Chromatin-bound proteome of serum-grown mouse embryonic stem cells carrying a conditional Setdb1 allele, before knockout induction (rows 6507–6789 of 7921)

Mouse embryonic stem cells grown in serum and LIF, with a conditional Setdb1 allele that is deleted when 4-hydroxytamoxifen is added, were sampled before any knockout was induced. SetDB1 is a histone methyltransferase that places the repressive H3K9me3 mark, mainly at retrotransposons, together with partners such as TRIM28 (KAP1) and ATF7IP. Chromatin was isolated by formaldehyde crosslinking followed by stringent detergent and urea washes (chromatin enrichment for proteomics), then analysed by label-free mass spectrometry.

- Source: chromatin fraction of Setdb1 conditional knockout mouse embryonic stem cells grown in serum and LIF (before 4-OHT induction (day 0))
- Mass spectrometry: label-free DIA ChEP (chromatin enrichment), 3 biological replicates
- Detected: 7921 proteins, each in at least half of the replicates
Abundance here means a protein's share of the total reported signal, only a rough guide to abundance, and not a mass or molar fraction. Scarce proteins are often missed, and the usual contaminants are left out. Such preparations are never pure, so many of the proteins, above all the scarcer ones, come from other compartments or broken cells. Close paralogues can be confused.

- Klhl26	0.68 ppm
- Cdk18	0.68 ppm
- Ralgapb	0.68 ppm
- Wfs1	0.68 ppm, annotated in: endoplasmic reticulum and cytoplasmic vesicle
- Garre1	0.68 ppm
- Mrm3	0.68 ppm, annotated in: mitochondrion
- Magt1	0.67 ppm, annotated in: cell membrane and endoplasmic reticulum
- Zfp827	0.67 ppm
- Foxo1	0.67 ppm, annotated in: cytoplasm and nucleus
- Scfd2	0.67 ppm
- Znf354a	0.67 ppm, annotated in: nucleus
- Tfpt	0.67 ppm, annotated in: nucleus
- Adam17	0.67 ppm, annotated in: cell membrane and secreted
- Nucb1	0.67 ppm, annotated in: Golgi and cytoplasm
- Afg2b	0.66 ppm, annotated in: cytoplasm and cytoskeleton
- Noa1	0.66 ppm, annotated in: mitochondrion
- Egln1	0.66 ppm, annotated in: cytoplasm and nucleus
- Acss1	0.66 ppm, annotated in: mitochondrion
- Dpm3	0.66 ppm, annotated in: endoplasmic reticulum
- Gas2l1	0.66 ppm, annotated in: cytoplasm and cytoskeleton
- Tmem263	0.66 ppm, annotated in: membrane
- Nnt	0.66 ppm, annotated in: mitochondrion
- Zc2hc1a	0.66 ppm
- Clip2	0.66 ppm, annotated in: cytoplasm and cytoskeleton
- Rad51d	0.66 ppm, annotated in: nucleus and chromosome
- Shb	0.65 ppm, annotated in: cytoplasm and cell membrane
- Sphk2	0.65 ppm, annotated in: lysosome and cytoplasm
- Pick1	0.65 ppm, annotated in: cytoplasm and perinuclear region
- Mrpl17	0.65 ppm, annotated in: mitochondrion
- Inpp1	0.65 ppm
- Zfta	0.65 ppm
- Scrn2	0.65 ppm
- Echdc1	0.65 ppm, annotated in: cytoplasm and cytosol
- Atg2a	0.65 ppm, annotated in: preautophagosomal structure membrane and lipid droplet
- Atp6v1f	0.65 ppm, annotated in: cytoplasmic vesicle and secretory vesicle
- Prodh	0.65 ppm, annotated in: mitochondrion
- Rab11fip1	0.65 ppm
- Sesn1	0.65 ppm
- Fbxo21	0.65 ppm
- Samd4b	0.65 ppm
- Cdk16	0.65 ppm, annotated in: cytoplasm and cytoplasmic vesicle
- Thbs1	0.64 ppm, annotated in: secreted and cell surface
- Ift27	0.64 ppm, annotated in: cell projection and cilium
- Vamp3	0.64 ppm, annotated in: early endosome membrane and recycling endosome membrane
- Klhl12	0.64 ppm, annotated in: cytoplasmic vesicle and copii-coated vesicle
- Swsap1	0.64 ppm, annotated in: nucleus
- Hccs	0.64 ppm, annotated in: mitochondrion and membrane
- Ptges2	0.64 ppm, annotated in: Golgi and nucleus
- Setd7	0.63 ppm, annotated in: nucleus and chromosome
- Decr1	0.63 ppm, annotated in: mitochondrion
- Nars2	0.63 ppm, annotated in: mitochondrion
- Amn1	0.63 ppm
- Bbc3	0.63 ppm, annotated in: mitochondrion
- Shroom4	0.63 ppm, annotated in: cytoplasm and cytoskeleton
- Ganc	0.63 ppm
- Ndufaf6	0.63 ppm, annotated in: mitochondrion
- Hsd17b7	0.63 ppm, annotated in: endoplasmic reticulum
- Bcl2l14	0.63 ppm, annotated in: cytoplasm
- Smyd4	0.63 ppm, annotated in: nucleus and cytoplasm
- Gpsm2	0.63 ppm, annotated in: cytoplasm and cell cortex
- Tepsin	0.63 ppm, annotated in: Golgi and cytoplasmic vesicle
- Tbc1d5	0.63 ppm, annotated in: endosome membrane and cytoplasmic vesicle
- Hibadh	0.63 ppm, annotated in: mitochondrion
- Fam221a	0.63 ppm
- Tbck	0.63 ppm, annotated in: cytoplasm and cytoskeleton
- Samtor	0.63 ppm
- Tor2a	0.62 ppm, annotated in: endoplasmic reticulum
- Pnpla8	0.62 ppm, annotated in: endoplasmic reticulum and mitochondrion
- Q5EBG8 (Uncharacterized protein C1orf50 homolog)	0.62 ppm
- Ppp1r26	0.62 ppm, annotated in: nucleus and nucleolus
- Mboat7	0.62 ppm, annotated in: endoplasmic reticulum
- Chp1	0.62 ppm, annotated in: nucleus and cytoplasm
- Dhodh	0.62 ppm, annotated in: mitochondrion
- Chid1	0.62 ppm, annotated in: secreted and lysosome
- Prkacb	0.62 ppm, annotated in: cytoplasm and cell membrane
- Kctd9	0.62 ppm
- Usp13	0.61 ppm, annotated in: cytoplasm
- Carf	0.61 ppm, annotated in: nucleus
- Oxa1l	0.61 ppm, annotated in: mitochondrion
- Pigk	0.61 ppm, annotated in: endoplasmic reticulum
- Shld2	0.61 ppm, annotated in: chromosome
- Sdf4	0.61 ppm, annotated in: Golgi
- Eci1	0.61 ppm, annotated in: mitochondrion
- Srsf12	0.61 ppm
- Nubpl	0.61 ppm, annotated in: mitochondrion
- Gng2	0.61 ppm, annotated in: cell membrane
- Prkaa2	0.6 ppm, annotated in: cytoplasm and nucleus
- Irak4	0.6 ppm, annotated in: cytoplasm
- Acbd5	0.6 ppm, annotated in: peroxisome
- Bmal1	0.6 ppm, annotated in: nucleus and cytoplasm
- Zfp606	0.6 ppm
- Zc3h12a	0.6 ppm, annotated in: nucleus and cytoplasm
- Ccnd3	0.6 ppm, annotated in: nucleus and cytoplasm
- Zfp707	0.6 ppm
- Ndufaf5	0.6 ppm, annotated in: mitochondrion
- Nprl3	0.6 ppm, annotated in: lysosome
- Rab22a	0.6 ppm, annotated in: endosome membrane and cell membrane
- Ube4a	0.6 ppm
- Cnp	0.6 ppm, annotated in: membrane and melanosome
- Alkbh8	0.59 ppm, annotated in: cytoplasm and nucleus
- Slc7a1	0.59 ppm, annotated in: cell membrane
- Zfp345	0.59 ppm
- Marchf7	0.59 ppm, annotated in: cytoplasm
- Rufy3	0.59 ppm, annotated in: cytoplasm and endomembrane system
- Dis3l2	0.59 ppm, annotated in: cytoplasm and p-body
- Dip2a	0.59 ppm, annotated in: cell membrane and mitochondrion
- Hif1an	0.59 ppm, annotated in: nucleus and cytoplasm
- Bsdc1	0.59 ppm
- Mtx2	0.59 ppm, annotated in: mitochondrion
- Vav2	0.59 ppm
- Slc30a1	0.58 ppm, annotated in: cell membrane and basolateral cell membrane
- Tmem63b	0.58 ppm, annotated in: cell membrane and endoplasmic reticulum
- Amacr	0.58 ppm, annotated in: peroxisome and mitochondrion
- Ctsb	0.58 ppm, annotated in: lysosome and melanosome
- Vps45	0.58 ppm, annotated in: Golgi and endosome membrane
- Gstm2	0.58 ppm, annotated in: cytoplasm
- Zfp454	0.58 ppm
- Rras	0.58 ppm, annotated in: cell membrane
- Rbm41	0.58 ppm
- Myl6b	0.58 ppm
- Dad1	0.58 ppm, annotated in: endoplasmic reticulum
- Nudt14	0.58 ppm, annotated in: cytoplasm
- Lpcat4	0.57 ppm, annotated in: endoplasmic reticulum
- Ube2q2	0.57 ppm, annotated in: cytoplasm
- Apobec2	0.57 ppm
- Snx14	0.57 ppm
- Tubgcp4	0.57 ppm, annotated in: cytoplasm and cytoskeleton
- Vill	0.57 ppm
- Qrsl1	0.57 ppm, annotated in: mitochondrion
- Phospho2	0.57 ppm
- Map2k6	0.57 ppm, annotated in: nucleus and cytoplasm
- Znf146	0.57 ppm, annotated in: nucleus
- Ikbkg	0.57 ppm, annotated in: cytoplasm and nucleus
- Eif2ak3	0.57 ppm
- Spryd3	0.57 ppm
- Col2a1	0.57 ppm, annotated in: secreted and extracellular space
- Ppp6r1	0.57 ppm, annotated in: cytoplasm
- Pvr	0.57 ppm
- Mrpl12	0.57 ppm, annotated in: mitochondrion
- Rbfa	0.57 ppm, annotated in: mitochondrion
- Zfp36l1	0.57 ppm, annotated in: nucleus and cytoplasm
- Arl6ip1	0.57 ppm, annotated in: endomembrane system and endoplasmic reticulum
- Ciao2a	0.57 ppm, annotated in: cytoplasm
- Q91V76 (Ester hydrolase C11orf54 homolog)	0.56 ppm, annotated in: nucleus and cytoplasm
- Vhl	0.56 ppm, annotated in: cytoplasm and cell membrane
- Rims2	0.56 ppm, annotated in: synapse and synaptosome
- Gk5	0.56 ppm, annotated in: cytoplasm
- Rbms1	0.56 ppm
- Flot2	0.56 ppm, annotated in: cell membrane and membrane
- Bak1	0.56 ppm, annotated in: mitochondrion
- Atmin	0.56 ppm, annotated in: nucleus
- Zfp455	0.56 ppm
- Ift52	0.56 ppm, annotated in: cell projection and cilium
- Mtmr10	0.56 ppm
- Mindy1	0.56 ppm
- B3glct	0.56 ppm, annotated in: endoplasmic reticulum
- R3hcc1l	0.55 ppm
- Aldh5a1	0.55 ppm, annotated in: mitochondrion
- Map7d1	0.55 ppm, annotated in: cytoplasm and cytoskeleton
- Dhps	0.55 ppm
- P4ha2	0.55 ppm, annotated in: endoplasmic reticulum
- Sirt5	0.55 ppm, annotated in: mitochondrion and cytoplasm
- Galnt7	0.55 ppm, annotated in: Golgi
- Pgs1	0.55 ppm, annotated in: mitochondrion
- Rec8	0.55 ppm, annotated in: nucleus and chromosome
- Acap2	0.55 ppm, annotated in: endosome membrane and cell membrane
- Rab4b	0.55 ppm, annotated in: cell membrane and early endosome membrane
- Chchd3	0.54 ppm, annotated in: mitochondrion and cytoplasm
- Diaph2	0.54 ppm
- Coq9	0.54 ppm, annotated in: mitochondrion
- Eomes	0.54 ppm, annotated in: nucleus
- Ap4e1	0.54 ppm, annotated in: Golgi
- Stard5	0.54 ppm
- Camta1	0.54 ppm, annotated in: nucleus and cytoplasm
- Lipt1	0.54 ppm, annotated in: mitochondrion
- Creld1	0.54 ppm, annotated in: membrane
- Znf473	0.54 ppm, annotated in: nucleus
- Cfap410	0.54 ppm, annotated in: cell projection and cilium
- Comp	0.54 ppm, annotated in: secreted and extracellular space
- Lrrcc1	0.54 ppm, annotated in: cytoplasm and cytoskeleton
- Fam117a	0.54 ppm
- Myo1d	0.54 ppm, annotated in: cytoplasm and perikaryon
- Mael	0.54 ppm, annotated in: cytoplasm and nucleus
- Sac3d1	0.54 ppm, annotated in: cytoplasm and cytoskeleton
- Cox5b	0.53 ppm, annotated in: mitochondrion
- Washc1	0.53 ppm, annotated in: early endosome membrane and recycling endosome membrane
- Pcbd2	0.53 ppm
- Dync2i2	0.53 ppm, annotated in: cytoplasm and cytoskeleton
- Plin2	0.53 ppm, annotated in: membrane and lipid droplet
- Znf426	0.53 ppm, annotated in: nucleus
- Glrx2	0.53 ppm, annotated in: mitochondrion and nucleus
- Thtpa	0.53 ppm, annotated in: cytoplasm
- Taf13	0.53 ppm, annotated in: nucleus
- Nfe2l1	0.53 ppm, annotated in: endoplasmic reticulum and nucleus
- Ppip5k1	0.53 ppm, annotated in: cytoplasm and cytosol
- Rhbdd1	0.53 ppm, annotated in: endoplasmic reticulum and mitochondrion
- Tm9sf2	0.52 ppm, annotated in: endosome membrane and Golgi
- Gja1	0.52 ppm, annotated in: cell membrane and cell junction
- Aup1	0.52 ppm, annotated in: endoplasmic reticulum and lipid droplet
- Rcn3	0.52 ppm
- Odf2l	0.52 ppm, annotated in: cytoplasm and cytoskeleton
- Zfp738	0.52 ppm
- Grik3	0.52 ppm, annotated in: cell membrane and postsynaptic cell membrane
- Atp2c1	0.52 ppm
- Phc3	0.52 ppm, annotated in: nucleus
- Mvb12a	0.52 ppm, annotated in: cytoplasm and cytoskeleton
- Crbn	0.52 ppm, annotated in: cytoplasm and nucleus
- Xpnpep3	0.52 ppm, annotated in: mitochondrion and cytoplasm
- Fzr1	0.52 ppm
- Id4	0.52 ppm, annotated in: nucleus
- Rpusd1	0.52 ppm
- Mark1	0.52 ppm, annotated in: cell membrane and cytoplasm
- Dnajb5	0.52 ppm
- Hipk1	0.52 ppm, annotated in: nucleus and cytoplasm
- Ada	0.52 ppm, annotated in: cell membrane and cell junction
- Xxylt1	0.51 ppm, annotated in: endoplasmic reticulum
- Vps37b	0.51 ppm, annotated in: late endosome membrane
- Cnpy4	0.51 ppm, annotated in: secreted
- Pcolce2	0.51 ppm, annotated in: secreted
- Itgav	0.51 ppm, annotated in: cell membrane and cell junction
- Galnt2	0.51 ppm, annotated in: Golgi and secreted
- Ap1s2	0.51 ppm
- Mlycd	0.51 ppm, annotated in: cytoplasm and mitochondrion
- Cox6c	0.51 ppm, annotated in: mitochondrion
- Castor1	0.51 ppm, annotated in: cytoplasm and cytosol
- Sorl1	0.51 ppm, annotated in: Golgi and endosome membrane
- Fars2	0.5 ppm, annotated in: mitochondrion
- Ap1s1	0.5 ppm, annotated in: Golgi and cytoplasmic vesicle membrane
- Mrpl55	0.5 ppm, annotated in: mitochondrion
- Hdhd5	0.5 ppm
- Mrpl50	0.5 ppm, annotated in: mitochondrion
- Usp25	0.5 ppm, annotated in: cytoplasm and nucleus
- Pde4dip	0.5 ppm, annotated in: cytoplasm and cytoskeleton
- Bcl6	0.5 ppm, annotated in: nucleus
- Crygc	0.5 ppm
- Impdh1	0.5 ppm, annotated in: cytoplasm and nucleus
- Bltp3b	0.5 ppm, annotated in: cytoplasm and cytosol
- Bcl2l11	0.5 ppm, annotated in: membrane and mitochondrion
- Neurl4	0.49 ppm, annotated in: cytoplasm and cytoskeleton
- Foxh1	0.49 ppm, annotated in: nucleus
- Ap4m1	0.49 ppm, annotated in: Golgi and early endosome
- Frrs1	0.49 ppm
- Snx16	0.49 ppm, annotated in: early endosome membrane and late endosome membrane
- Zfp36l2	0.49 ppm, annotated in: nucleus and cytoplasm
- Pnpo	0.49 ppm
- Septin10	0.49 ppm, annotated in: cytoplasm and cytoskeleton
- Agpat3	0.49 ppm, annotated in: endoplasmic reticulum and nucleus
- Cluap1	0.49 ppm, annotated in: cell projection and cilium
- Gaa	0.49 ppm, annotated in: lysosome
- Abi2	0.49 ppm, annotated in: cell projection and lamellipodium
- Asb1	0.49 ppm
- Asnsd1	0.49 ppm
- E2f1	0.49 ppm, annotated in: nucleus
- Phf1	0.49 ppm
- Ddhd2	0.48 ppm, annotated in: cytoplasm and cytosol
- Slfn9	0.48 ppm, annotated in: cytoplasm
- Msl3b	0.48 ppm, annotated in: nucleus
- Trub2	0.48 ppm, annotated in: mitochondrion
- Grcc10	0.48 ppm, annotated in: cytoplasm
- Q8C3W1 (Uncharacterized protein C1orf198 homolog)	0.48 ppm, annotated in: cytoplasm
- Pfn2	0.48 ppm, annotated in: cytoplasm and cytoskeleton
- Ccdc88a	0.48 ppm
- Ndufaf1	0.48 ppm, annotated in: mitochondrion
- Slc30a5	0.48 ppm, annotated in: Golgi and cytoplasmic vesicle
- Dlst	0.48 ppm, annotated in: mitochondrion and nucleus
- Plod1	0.48 ppm, annotated in: rough endoplasmic reticulum membrane
- Zdhhc17	0.48 ppm, annotated in: Golgi and cytoplasmic vesicle membrane
- Nacc2	0.48 ppm, annotated in: nucleus
- Crtc3	0.48 ppm, annotated in: nucleus and cytoplasm
- Nbr1	0.48 ppm, annotated in: cytoplasm and cytoplasmic vesicle
- Chn1	0.48 ppm
- Ndufv2	0.48 ppm, annotated in: mitochondrion
- AU018091	0.47 ppm
- Rgs12	0.47 ppm, annotated in: nucleus and cytoplasm
- Timm8a1	0.47 ppm, annotated in: mitochondrion
- ZNF418	0.47 ppm, annotated in: nucleus
- Hemk2	0.47 ppm, annotated in: nucleus
- Stx4	0.47 ppm, annotated in: cell membrane and cell projection
- Agpat5	0.47 ppm, annotated in: endoplasmic reticulum and nucleus
- Timm9	0.47 ppm, annotated in: mitochondrion
- Hinfp	0.47 ppm, annotated in: nucleus
- Pip5k1a	0.47 ppm, annotated in: cell membrane and cytoplasm
- Tbc1d20	0.47 ppm, annotated in: membrane